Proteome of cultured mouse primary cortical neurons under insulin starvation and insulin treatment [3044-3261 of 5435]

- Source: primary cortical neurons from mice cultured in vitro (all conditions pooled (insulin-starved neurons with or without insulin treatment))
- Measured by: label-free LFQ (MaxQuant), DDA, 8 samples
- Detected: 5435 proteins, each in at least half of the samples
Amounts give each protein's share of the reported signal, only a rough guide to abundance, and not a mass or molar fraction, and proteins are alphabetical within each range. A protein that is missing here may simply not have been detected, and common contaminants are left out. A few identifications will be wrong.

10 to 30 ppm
symbol,protein_id,name
Abcf3,Q8K268,ATP-binding cassette sub-family F member 3
Abr,Q5SSL4,Active breakpoint cluster region-related protein
Acads,Q07417,"Short-chain specific acyl-CoA dehydrogenase, mitochondrial"
Actbl2,Q8BFZ3,Beta-actin-like protein 2
Acy1,Q99JW2,Aminoacylase-1
Ado,Q6PDY2,2-aminoethanethiol dioxygenase
Akr1e2,Q9DCT1,"1,5-anhydro-D-fructose reductase"
Ap1s2,Q9DB50,AP-1 complex subunit sigma-2
Apaf1,O88879,Apoptotic protease-activating factor 1
Arfip2,Q8K221,Arfaptin-2
Armc8,Q9DBR3,Armadillo repeat-containing protein 8
Armcx3,Q8BHS6,Armadillo repeat-containing X-linked protein 3
Armh3,Q6PD19,Armadillo-like helical domain-containing protein 3
Atg7,Q9D906,Ubiquitin-like modifier-activating enzyme ATG7
Bag5,Q8CI32,BAG family molecular chaperone regulator 5
Bcan,Q61361,Brevican core protein
Bcs1l,Q9CZP5,Mitochondrial chaperone BCS1
Bles03,Q8VD62,UPF0696 protein C11orf68 homolog
Braf,P28028,Serine/threonine-protein kinase B-raf
Brsk2,Q69Z98,Serine/threonine-protein kinase BRSK2
C2cd2l,Q80X80,Phospholipid transfer protein C2CD2L
Calb2,Q08331,Calretinin
Ccdc51,Q3URS9,Mitochondrial potassium channel
Chd5,A2A8L1,Chromodomain-helicase-DNA-binding protein 5
Clpb,Q60649,Mitochondrial disaggregase
Cnot2,Q8C5L3,CCR4-NOT transcription complex subunit 2
Cnot3,Q8K0V4,CCR4-NOT transcription complex subunit 3
Cnpy4,Q8BQ47,Protein canopy homolog 4
Commd2,Q8BXC6,COMM domain-containing protein 2
Cops7a,Q9CZ04,COP9 signalosome complex subunit 7a
Coro2b,Q8BH44,Coronin-2B
Cpeb4,Q7TN98,Cytoplasmic polyadenylation element-binding protein 4
Cpsf1,Q9EPU4,Cleavage and polyadenylation specificity factor subunit 1
Creb1/Crem,Q01147,Cyclic AMP-responsive element-binding protein 1
Csnk1g3,Q8C4X2,Casein kinase I isoform gamma-3
Cspg5,Q71M36,Chondroitin sulfate proteoglycan 5
Cttnbp2,B9EJA2,Cortactin-binding protein 2
Ctu1,Q99J10,Cytoplasmic tRNA 2-thiolation protein 1
Cwc15,Q9JHS9,Spliceosome-associated protein CWC15 homolog
Dcun1d1,Q9QZ73,DCN1-like protein 1
Ddx27,Q921N6,Probable ATP-dependent RNA helicase DDX27
Dlg3,P70175,Disks large homolog 3
Dmap1,Q9JI44,DNA methyltransferase 1-associated protein 1
Dmtn,Q9WV69,Dematin
Dnajc10,Q9DC23,DnaJ homolog subfamily C member 10
Dnajc8,Q6NZB0,DnaJ homolog subfamily C member 8
Dyrk1a,Q61214,Dual specificity tyrosine-phosphorylation-regulated kinase 1A
Ebp,P70245,"3-beta-hydroxysteroid-Delta(8),Delta(7)-isomerase"
Ehd3,Q9QXY6,EH domain-containing protein 3
Enoph1,Q8BGB7,Enolase-phosphatase E1
Epha5,Q60629,Ephrin type-A receptor 5
Exosc10,P56960,Exosome complex component 10
Fam114a2,Q8VE88,Protein FAM114A2
Fam120b,Q6RI63,Constitutive coactivator of peroxisome proliferator-activated receptor gamma
Fam234b,Q8BYI8,Protein FAM234B
Fhl1,P97447,Four and a half LIM domains protein 1
Flii,Q9JJ28,Protein flightless-1 homolog
Flot1,O08917,Flotillin-1
Frmd4a,Q8BIE6,FERM domain-containing protein 4A
Gad1,P48318,Glutamate decarboxylase 1
Gatm,Q9D964,"Glycine amidinotransferase, mitochondrial"
Gcdh,Q60759,"Glutaryl-CoA dehydrogenase, mitochondrial"
Gclm,O09172,Glutamate--cysteine ligase regulatory subunit
Get4,Q9D1H7,Golgi to ER traffic protein 4 homolog
Ggps1,Q9WTN0,Geranylgeranyl pyrophosphate synthase
Gipc1,Q9Z0G0,PDZ domain-containing protein GIPC1
Glipr2,Q9CYL5,Golgi-associated plant pathogenesis-related protein 1
Glrx2,Q923X4,"Glutaredoxin-2, mitochondrial"
Gosr1,O88630,Golgi SNAP receptor complex member 1
Gpat4,Q8K2C8,Glycerol-3-phosphate acyltransferase 4
Hagh,Q99KB8,"Hydroxyacylglutathione hydrolase, mitochondrial"
Hbs1l,Q69ZS7,HBS1-like protein
Hdac1,O09106,Histone deacetylase 1
Hint3,Q9CPS6,Adenosine 5'-monophosphoramidase HINT3
Hk2,O08528,Hexokinase-2
Hmgn1,P18608,Non-histone chromosomal protein HMG-14
Hspbp1,Q99P31,Hsp70-binding protein 1
Ift22,Q9DAI2,Intraflagellar transport protein 22 homolog
Ilkap,Q8R0F6,Integrin-linked kinase-associated serine/threonine phosphatase 2C
Imp3,Q921Y2,U3 small nucleolar ribonucleoprotein protein IMP3
Inpp1,P49442,Inositol polyphosphate 1-phosphatase
Ints6,Q6PCM2,Integrator complex subunit 6
Isca2,Q9DCB8,"Iron-sulfur cluster assembly 2 homolog, mitochondrial"
Kdm5b,Q80Y84,Lysine-specific demethylase 5B
Klc4,Q9DBS5,Kinesin light chain 4
Kpna1,Q60960,Importin subunit alpha-5
Ldah,Q8BVA5,Lipid droplet-associated hydrolase
Leo1,Q5XJE5,RNA polymerase-associated protein LEO1
Llgl1,Q80Y17,Lethal(2) giant larvae protein homolog 1
Lmf2,Q8C3X8,Lipase maturation factor 2
Lrch2,Q3UMG5,Leucine-rich repeat and calponin homology domain-containing protein 2
Lrp1b,Q9JI18,Low-density lipoprotein receptor-related protein 1B
Lrrfip1,Q3UZ39,Leucine-rich repeat flightless-interacting protein 1
Lxn,P70202,Latexin
Lypla1,P97823,Acyl-protein thioesterase 1
Lztfl1,Q9JHQ5,Leucine zipper transcription factor-like protein 1
Macrod1,Q922B1,ADP-ribose glycohydrolase MACROD1
Map9,Q3TRR0,Microtubule-associated protein 9
Mark4,Q8CIP4,MAP/microtubule affinity-regulating kinase 4
Mboat2,Q8R3I2,Membrane-bound glycerophospholipid O-acyltransferase 2
Mcm5,P49718,DNA replication licensing factor MCM5
Memo1,Q91VH6,Protein MEMO1
Mipep,A6H611,Mitochondrial intermediate peptidase
Mrps12,O35680,Small ribosomal subunit protein uS12m
Mrps15,Q9DC71,Small ribosomal subunit protein uS15m
Naa38,Q9D2U5,"N-alpha-acetyltransferase 38, NatC auxiliary subunit"
Ndc1,Q8VCB1,Nucleoporin NDC1
Ndrg2,Q9QYG0,Protein NDRG2
Niban2,Q8R1F1,Protein Niban 2
Nlgn2,Q69ZK9,Neuroligin-2
Nt5c3b,Q3UFY7,7-methylguanosine phosphate-specific 5'-nucleotidase
Nudt16l1,Q8VHN8,Tudor-interacting repair regulator protein
Numbl,O08919,Numb-like protein
Nup214,Q80U93,Nuclear pore complex protein Nup214
Oas1a,P11928,2'-5'-oligoadenylate synthase 1A
Osbpl2,Q8BX94,Oxysterol-binding protein-related protein 2
Pacs2,Q3V3Q7,Phosphofurin acidic cluster sorting protein 2
Pclo,Q9QYX7,Protein piccolo
Pcsk1n,Q9QXV0,ProSAAS
Pde12,Q3TIU4,"2',5'-phosphodiesterase 12"
Pex5,O09012,Peroxisomal targeting signal 1 receptor
Pgp,Q8CHP8,Glycerol-3-phosphate phosphatase
Pick1,E9QAC6,Galectin
Pigu,Q8K358,GPI-anchor transamidase component PIGU
Pip4k2a,O70172,Phosphatidylinositol 5-phosphate 4-kinase type-2 alpha
Pip4p2,Q9CZX7,"Type 2 phosphatidylinositol 4,5-bisphosphate 4-phosphatase"
Pitpnm1,O35954,Membrane-associated phosphatidylinositol transfer protein 1
Plbd2,Q3TCN2,Putative phospholipase B-like 2
Polr2l,P62876,"DNA-directed RNA polymerases I, II, and III subunit RPABC5"
Polr2m,A0A3B2WBC6,Polymerase (RNA) II (DNA directed) polypeptide M
Pou3f3,P31361,"POU domain, class 3, transcription factor 3"
Ppip5k2,Q6ZQB6,Inositol hexakisphosphate and diphosphoinositol-pentakisphosphate kinase 2
Ppp1r9a,Q7TN74,Neurabin-1
Ppp3cc,P48455,Serine/threonine-protein phosphatase 2B catalytic subunit gamma isoform
Pqbp1,Q91VJ5,Polyglutamine-binding protein 1
Prkcb,P68404,Protein kinase C beta type
Prpf3,Q922U1,U4/U6 small nuclear ribonucleoprotein Prp3
Psmf1,Q8BHL8,Proteasome inhibitor PI31 subunit
Psmg3,Q9CZH3,Proteasome assembly chaperone 3
Pten,O08586,"Phosphatidylinositol 3,4,5-trisphosphate 3-phosphatase and dual-specificity protein phosphatase PTEN"
Ptgfrn,Q9WV91,Prostaglandin F2 receptor negative regulator
Ptprk,P35822,Receptor-type tyrosine-protein phosphatase kappa
Pwp1,Q99LL5,Periodic tryptophan protein 1 homolog
Qki,Q9QYS9,KH domain-containing RNA-binding protein QKI
Rad50,P70388,DNA repair protein RAD50
Ralgapb,Q8BQZ4,Ral GTPase-activating protein subunit beta
Ranbp3,Q9CT10,Ran-binding protein 3
Rapgef2,Q8CHG7,Rap guanine nucleotide exchange factor 2
Rbm33,Q9CXK9,RNA-binding protein 33
Rhof,Q8BYP3,Rho-related GTP-binding protein RhoF
Rictor,Q6QI06,Rapamycin-insensitive companion of mTOR
Rnf126,Q91YL2,E3 ubiquitin-protein ligase RNF126
Rnf14,Q9JI90,E3 ubiquitin-protein ligase RNF14
Robo1,O89026,Roundabout homolog 1
Rogdi,Q3TDK6,Protein rogdi homolog
Rph3a,P47708,Rabphilin-3A
Rpl7l1,Q9D8M4,Large ribosomal subunit protein uL30-like 1
Rundc3a,O08576,RUN domain-containing protein 3A
Rwdd1,Q9CQK7,RWD domain-containing protein 1
Scaf1,Q5U4C3,"Splicing factor, arginine/serine-rich 19"
Scamp2,Q9ERN0,Secretory carrier-associated membrane protein 2
Scg2,Q03517,Secretogranin-2
Sec23ip,Q6NZC7,SEC23-interacting protein
Sfrp1,Q8C4U3,Secreted frizzled-related protein 1
Sh3kbp1,Q8R550,SH3 domain-containing kinase-binding protein 1
Shroom2,A2ALU4,Protein Shroom2
Sirt5,Q8K2C6,"NAD-dependent protein deacylase sirtuin-5, mitochondrial"
Skic2,Q6NZR5,Superkiller complex protein 2
Slain2,Q8CI08,SLAIN motif-containing protein 2
Slc12a2,P55012,Solute carrier family 12 member 2
Slc38a1,Q8K2P7,Sodium-coupled neutral amino acid symporter 1
Smad1/Smad5,P70340,Mothers against decapentaplegic homolog 1
Snx16,Q8C080,Sorting nexin-16
Snx4,Q91YJ2,Sorting nexin-4
Srbd1,Q497V5,S1 RNA-binding domain-containing protein 1
Srp14,P16254,Signal recognition particle 14 kDa protein
Stam2,O88811,Signal transducing adapter molecule 2
Stard3nl,Q9DCI3,STARD3 N-terminal-like protein
Stau2,Q8CJ67,Double-stranded RNA-binding protein Staufen homolog 2
Stx5,Q8K1E0,Syntaxin-5
Supt6h,Q62383,Transcription elongation factor SPT6
Syngap1,F6SEU4,Ras/Rap GTPase-activating protein SynGAP
Tanc2,A2A690,Protein TANC2
Taok2,Q6ZQ29,Serine/threonine-protein kinase TAO2
Tbl1xr1,Q8BHJ5,F-box-like/WD repeat-containing protein TBL1XR1
Tbl2,Q9R099,Transducin beta-like protein 2
Tceal5,Q8CCT4,Transcription elongation factor A protein-like 5
Tcf4,Q60722,Transcription factor 4
Tecpr1,Q80VP0,Tectonin beta-propeller repeat-containing protein 1
Thyn1,Q91YJ3,Thymocyte nuclear protein 1
Timm22,Q9CQ85,Mitochondrial import inner membrane translocase subunit Tim22
Tmprss11f,Q8BHM9,Transmembrane protease serine 11F
Tst,P52196,Thiosulfate sulfurtransferase
Tubg1/Tubg2,P83887,Tubulin gamma-1 chain
Txndc15,Q6P6J9,Thioredoxin domain-containing protein 15
Ube3c,Q80U95,Ubiquitin-protein ligase E3C
Ube4a,E9Q735,Ubiquitin conjugation factor E4 A
Umps,P13439,Uridine 5'-monophosphate synthase
Unc119b,Q8C4B4,Protein unc-119 homolog B
Urb2,E9Q7L1,URB2 ribosome biogenesis 2 homolog (S. cerevisiae)
Usp15,Q8R5H1,Ubiquitin carboxyl-terminal hydrolase 15
Utp4,Q8R2N2,U3 small nucleolar RNA-associated protein 4 homolog
Vasp,P70460,Vasodilator-stimulated phosphoprotein
Vps18,Q8R307,Vacuolar protein sorting-associated protein 18 homolog
Vps36,Q91XD6,Vacuolar protein-sorting-associated protein 36
Vps51,Q3UVL4,Vacuolar protein sorting-associated protein 51 homolog
Vps53,Q8CCB4,Vacuolar protein sorting-associated protein 53 homolog
Wdr12,Q9JJA4,Ribosome biogenesis protein WDR12
Wdr48,Q8BH57,WD repeat-containing protein 48
Wdr54,Q9R0D8,WD repeat-containing protein 54
Wdr6,Q99ME2,tRNA (34-2'-O)-methyltransferase regulator WDR6
Wnk2,Q3UH66,Serine/threonine-protein kinase WNK2
Yif1b,Q9CX30,Protein YIF1B
Zfp37,P17141,Zinc finger protein 37
Zmat2,Q9CPW7,Zinc finger matrin-type protein 2
Zmym3,Q9JLM4,Zinc finger MYM-type protein 3
Znf148,Q61624,Zinc finger protein 148
Znf462,B1AWL2,Zinc finger protein 462